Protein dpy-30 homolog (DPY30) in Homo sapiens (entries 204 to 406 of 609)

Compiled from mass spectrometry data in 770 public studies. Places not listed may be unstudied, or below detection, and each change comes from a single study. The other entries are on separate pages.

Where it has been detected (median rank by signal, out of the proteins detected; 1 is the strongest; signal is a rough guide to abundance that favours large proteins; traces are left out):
* pheochromocytoma cells: rank 1400 of 3600 (1 study)
* MRC-5 cells: rank 1400 of 3500 (1 study)
* coronary artery endothelial cells: rank 1400 of 3900 (2 studies, 1200 to 1600)
* MOLT-4 cells: rank 1700 of 5600 (2 studies, 1100 to 2300)
* RH36 cells: rank 1500 of 4300 (1 study)
* bile duct: rank 1600 of 4600 (1 study)
* skin fibroblasts: rank 1500 of 4100 (4 studies, 1000 to 2400)
* HCT116 cells: rank 1600 of 4500 (25 studies, middle half 1000 to 2200)
* HUVEC: rank 2100 of 8500 (3 studies, 920 to 2400)
* neuroblastoma cells: rank 1200 of 2700 (2 studies, 640 to 1800)
* enteroids: rank 1900 of 6300 (1 study)
* peripheral blood leukocytes: rank 1500 of 4100 (1 study)
* colon cancer cells: rank 1800 of 6100 (1 study)
* H1299 cells: rank 1800 of 5900 (2 studies, 1100 to 2500)
* menstrual blood-derived mesenchymal stem cells: rank 840 of 1300 (1 study)
* iPSC-derived podocytes: rank 1400 of 3400 (1 study)
* K562 cells: rank 1800 of 5900 (13 studies, middle half 750 to 3400)
* DAOY cells: rank 2000 of 7000 (1 study)
* MM.1S cells: rank 1700 of 5400 (7 studies, 890 to 2900)
* bone marrow mesenchymal stromal cells: rank 1800 of 5800 (1 study)
* UT-7 cells: rank 1800 of 5900 (1 study)
* bone marrow leukemic blasts: rank 1100 of 2200 (1 study)
* foreskin fibroblasts: rank 1300 of 3000 (3 studies, 810 to 5800)
* kidney: rank 1300 of 3000 (3 studies, 1300 to 2400)
* bronchial epithelial cells (Homo sapiens with Severe acute respiratory syndrome coronavirus 2): rank 1800 of 5400 (1 study)
* NCI-H2030 cells: rank 1700 of 5000 (1 study)
* iPSC-derived cardiac cells: rank 2000 of 6800 (1 study)
* pancreatic duct-like organoids: rank 1700 of 5200 (2 studies, 1700 to 1800)
* GAMG cells: rank 2000 of 7000 (2 studies, 1800 to 2200)
* bronchial epithelial cells: rank 1500 of 3600 (2 studies, 980 to 2000)
* lentoid bodies: rank 2300 of 8700 (1 study)
* esophagus: rank 1500 of 4000 (2 studies, 1100 to 2000)
* vertebra: rank 1900 of 5700 (1 study)
* MIA PaCa-2 cells: rank 1800 of 5200 (8 studies, middle half 990 to 3400)
* SQ20B cells: rank 1400 of 3200 (1 study)
* hESC-derived organoids: rank 2100 of 7200 (1 study)
* SKOV3-IP1 cells: rank 2000 of 6300 (1 study)
* pluripotent stem cell-derived neurons: rank 1600 of 4100 (1 study)
* umbilical cord blood: rank 1200 of 2200 (1 study)
* HSMM-C3 cells: rank 1600 of 4100 (1 study)
* HPAC cells: rank 1100 of 2000 (1 study)
* SUIT-2 cells: rank 1200 of 2100 (1 study)
* Burkitt lymphoma tumor: rank 1800 of 4900 (1 study)
* bone marrow plasma cells: rank 1800 of 4900 (2 studies, 1400 to 2100)
* SK-MEL-239 cells: rank 1700 of 4700 (1 study)
* cerebral organoids: rank 1900 of 5400 (7 studies, 760 to 4400)
* SK-MEL-28 cells: rank 2600 of 11000 (1 study)
* RMG-1 cells: rank 1300 of 2500 (1 study)
* CD4+ T cells: rank 1800 of 5300 (2 studies, 1200 to 2500)
* lung: rank 1900 of 5800 (5 studies, 1600 to 5900)
* SF188 cells: rank 1400 of 2800 (1 study)
* U251 cells: rank 2100 of 6600 (2 studies, 1200 to 3000)
* HAP1 cells: rank 2200 of 7000 (7 studies, 790 to 3800)
* OMM2.5 cells: rank 1500 of 3400 (1 study)
* SK-N-SH cells: rank 1500 of 3300 (1 study)
* H1792 cells: rank 1400 of 2900 (1 study)
* brain endothelial cells: rank 2400 of 8500 (1 study)
* conventional CD4+ T cells: rank 1400 of 3000 (1 study)
* prostate: rank 1300 of 2500 (3 studies, 1200 to 1500)
* JHOC-5 cells: rank 2200 of 6900 (2 studies, 500 to 3900)
* Flp-In 293 cells: rank 2300 of 7700 (1 study)
* Caco-2 cells: rank 1800 of 4500 (3 studies, 930 to 2100)
* chronic lymphocytic leukemia cells: rank 1700 of 4000 (2 studies, 1600 to 1700)
* cholangiocytes: rank 2300 of 7500 (1 study)
* low-grade serous ovarian carcinoma cell lines: rank 2000 of 5500 (1 study)
* EA.hy926 cells: rank 2400 of 7900 (2 studies, 1700 to 3100)
* OV231 cells: rank 2300 of 7200 (1 study)
* lung endothelial cells: rank 2500 of 8500 (1 study)
* CD34+ hematopoietic stem/progenitor cells: rank 2300 of 7000 (1 study)
* gastric cancer cell lines: rank 2400 of 7500 (1 study)
* IMR-32 cells: rank 1600 of 3200 (1 study)
* skeletal muscle myotubes: rank 1600 of 3400 (2 studies, 1500 to 1700)
* T cells: rank 1700 of 3700 (3 studies, 1700 to 1800)
* Capan-2 cells: rank 1400 of 2400 (3 studies, 990 to 2300)
* OV81.2 cells: rank 2400 of 7200 (1 study)
* CD3+ T cells: rank 1600 of 3100 (1 study)
* monocyte-derived macrophages: rank 2100 of 5700 (5 studies, 1200 to 2700)
* A549 cells: rank 2200 of 6300 (19 studies, middle half 1300 to 3000)
* MDA-MB-231 cells: rank 1800 of 4100 (19 studies, middle half 1100 to 2700)
* JSQ-3 cells: rank 1600 of 3300 (1 study)
* PSN1 cells: rank 2700 of 8900 (1 study)
* N/TERT-1 keratinocytes: rank 2300 of 6900 (1 study)
* CFPAC-1 cells: rank 1300 of 2200 (2 studies, 1100 to 1600)
* aortic endothelial cells: rank 2600 of 8600 (1 study)
* SaOS-2 cells: rank 2100 of 5400 (2 studies, 550 to 3600)
* bronchial epithelial cells (Homo sapiens with Severe acute respiratory syndrome-related coronavirus): rank 2100 of 5400 (1 study)
* aortic valve: rank 1800 of 3800 (1 study)
* HPAF-II cells: rank 1800 of 3800 (2 studies, 1400 to 2100)
* SUM159PT cells: rank 2100 of 5500 (3 studies, 910 to 2300)
* myoblasts (Homo sapiens with Zika virus): rank 1600 of 3300 (1 study)
* blood outgrowth endothelial cells: rank 2600 of 8300 (1 study)
* podocytes: rank 1400 of 2400 (1 study)
* BT-474 cells: rank 2200 of 5800 (4 studies, 720 to 3900)
* intrahepatic cholangiocarcinoma cell lines: rank 1500 of 2700 (1 study)
* BEAS-2B cells: rank 2100 of 5100 (2 studies, 490 to 3700)
* Hs 766T cells: rank 1300 of 2100 (1 study)
* SK-N-SH cells (Homo sapiens with West Nile virus): rank 1600 of 3200 (1 study)
* induced neurons: rank 2500 of 7600 (3 studies, 2200 to 3000)
* skull: rank 1900 of 4200 (2 studies, 1800 to 2000)
* kidney endothelial cells: rank 2700 of 8500 (1 study)
* monocytes: rank 1700 of 3400 (2 studies)
* liver endothelial cells: rank 2700 of 8400 (1 study)
* organotypic epidermis: rank 2400 of 6700 (1 study)
* mesenchymal stem cells: rank 2300 of 6300 (3 studies, 1200 to 3200)
* KARPAS-45 cells: rank 1700 of 3400 (1 study)
* hepatocyte spheroids: rank 1700 of 3100 (1 study)
* HEK293 Flp-In cells: rank 2800 of 8400 (1 study)
* U-87 MG cells: rank 2600 of 7400 (3 studies, 1300 to 2800)
* CD4+ CAR-T cells: rank 2100 of 5100 (1 study)
* A1847 cells: rank 2000 of 4400 (1 study)
* regulatory T cells: rank 1700 of 3100 (1 study)
* acute myeloid leukemia cells: rank 2000 of 4300 (1 study)
* myoblasts: rank 1800 of 3400 (1 study)
* umbilical vein endothelial cells: rank 2300 of 5600 (4 studies, 1500 to 3000)
* tumor interstitial fluid: rank 1400 of 2200 (1 study)
* AML cells: rank 2300 of 5700 (3 studies, 1000 to 3700)
* small airway: rank 1600 of 2600 (1 study)
* BxPC-3 cells: rank 1500 of 2400 (1 study)
* iPSC-derived midbrain dopaminergic neurons: rank 2500 of 6800 (2 studies, 1800 to 3300)
* VL-17A cells: rank 2400 of 6100 (1 study)
* P12-ICHIKAWA cells: rank 1800 of 3300 (1 study)
* cardiac endothelial cells: rank 2900 of 8400 (1 study)
* breast tumor: rank 1900 of 3900 (4 studies, 750 to 4300)
* granulosa cells: rank 2100 of 4600 (3 studies, 900 to 2700)
* jejunal enteroids: rank 2600 of 6700 (1 study)
* A549 cells (Homo sapiens with Influenza A virus): rank 2900 of 8600 (3 studies, 1300 to 3900)
* hTERT RPE-1 cells: rank 2800 of 7800 (2 studies, 1600 to 3900)
* THP-1 macrophages: rank 2200 of 4900 (7 studies, 500 to 4900)
* CD4+CCR6+ T cells: rank 2200 of 5000 (1 study)
* H441 cells: rank 2300 of 5500 (2 studies, 1700 to 3000)
* endothelial colony forming cells: rank 2900 of 8300 (1 study)
* olfactory neuroepithelial cells: rank 1700 of 2900 (1 study)
* cortical organoids: rank 2200 of 4900 (1 study)
* sperm: rank 2100 of 4500 (4 studies, 800 to 2900)
* cerebellum: rank 1900 of 3600 (2 studies, 1600 to 2200)
* kidney cortex: rank 2500 of 6200 (1 study)
* Tig120 fibroblasts: rank 1900 of 3500 (1 study)
* SK-N-SH cells (Homo sapiens with Japanese encephalitis virus): rank 1800 of 3200 (1 study)
* LS174T cells: rank 1900 of 3500 (1 study)
* NBL-S cells: rank 2000 of 3900 (1 study)
* tumor pericytes: rank 2400 of 5600 (1 study)
* jejunal mucosa: rank 2600 of 6400 (1 study)
* BE(2)-C cells: rank 1900 of 3500 (1 study)
* aortic smooth muscle cells: rank 2400 of 5300 (1 study)
* RKO cells: rank 2600 of 6500 (6 studies, 1300 to 5100)
* SU-DIPGXIII cells: rank 1700 of 2600 (1 study)
* HPDE cells: rank 1600 of 2500 (1 study)
* breast cell lines: rank 1600 of 2300 (1 study)
* glioblastoma tumor: rank 1800 of 3100 (1 study)
* ALL-SIL cells: rank 1900 of 3300 (1 study)
* OCI-AML2 cells: rank 2400 of 5200 (2 studies, 2200 to 2600)
* adrenal medulla: rank 1600 of 2400 (1 study)
* KMS-34 cells: rank 2300 of 4700 (1 study)
* 22Rv1 cells: rank 2400 of 5100 (6 studies, 1100 to 4000)
* HT-1080 cells: rank 2700 of 6600 (4 studies, 1400 to 4200)
* MEG-01 cells: rank 2900 of 7400 (1 study)
* T47D cells: rank 2000 of 3600 (5 studies, 150 to 3300)
* LNCaP AI cells: rank 2800 of 6700 (1 study)
* HepaRG cells: rank 1600 of 2400 (1 study)
* AsPC-1 cells: rank 1700 of 2500 (1 study)
* endometrium: rank 2100 of 4000 (1 study)
* lung tumor: rank 2000 of 3500 (3 studies, 1300 to 2300)
* Caco-2 cells (Homo sapiens with Severe acute respiratory syndrome coronavirus 2): rank 2400 of 4900 (3 studies, 2100 to 3100)
* UM-UC-3 cells: rank 2400 of 5200 (1 study)
* paraganglioma: rank 2000 of 3500 (1 study)
* trophoblast stem cells: rank 2200 of 4400 (1 study)
* PL45 cells: rank 1700 of 2500 (1 study)
* NLF cells: rank 2000 of 3600 (1 study)
* liver: rank 2400 of 4800 (7 studies, 1400 to 3600)
* iris: rank 1800 of 2800 (1 study)
* teratoma: rank 2000 of 3400 (1 study)
* urinary bladder: rank 2400 of 4600 (1 study)
* cardiac microtissues: rank 1900 of 2800 (1 study)
* pancreatic tumor: rank 3200 of 8200 (2 studies, 2000 to 4400)
* H4 neuroglioma cells: rank 2100 of 3500 (1 study)
* HPNE cells: rank 2500 of 4900 (1 study)
* low-density neutrophils: rank 2000 of 3200 (1 study)
* PNT1A cells: rank 2600 of 5300 (1 study)
* HSB-2 cells: rank 2100 of 3300 (1 study)
* honeycomb cyst airway: rank 2100 of 3500 (1 study)
* brain: rank 2600 of 5100 (1 study)
* dermal fibroblasts: rank 2600 of 5400 (6 studies, 1700 to 3000)
* brain microvascular endothelial cells: rank 2500 of 4900 (5 studies, 1100 to 2800)
* N/TERT keratinocytes: rank 2500 of 4700 (1 study)
* bronchoalveolar lavage fluid: rank 2100 of 3300 (2 studies, 1300 to 2800)
* BT-549 cells: rank 2100 of 3400 (1 study)
* brown adipocytes: rank 2000 of 3100 (1 study)
* glioblastoma cells: rank 3000 of 6800 (4 studies, 330 to 4200)
* 143B cells: rank 2400 of 4500 (1 study)
* pancreatic neuroendocrine neoplasm: rank 3100 of 7000 (1 study)
* pelvis: rank 2700 of 5400 (1 study)
* SW480 and SW620 cells: rank 2200 of 3700 (1 study)
* right atrium: rank 2700 of 5200 (2 studies, 2600 to 2800)
* MFM223 and MDA-MB-231 cells: rank 3100 of 6900 (1 study)
* placental villi (Homo sapiens with Zika virus): rank 2100 of 3200 (1 study)
* BT40 cells: rank 2600 of 4600 (1 study)
* cancer cell lines: rank 3200 of 6900 (2 studies, 2900 to 3500)
* SEM cells: rank 3500 of 8100 (1 study)
* hepatic stellate cells: rank 3100 of 6400 (1 study)
* left atrium: rank 2800 of 5300 (1 study)
* SW620 cells: rank 2300 of 3500 (3 studies, 1600 to 5400)
* OE33 cells: rank 2900 of 5500 (1 study)
* RERF-LC-KJ cells: rank 2200 of 3300 (1 study)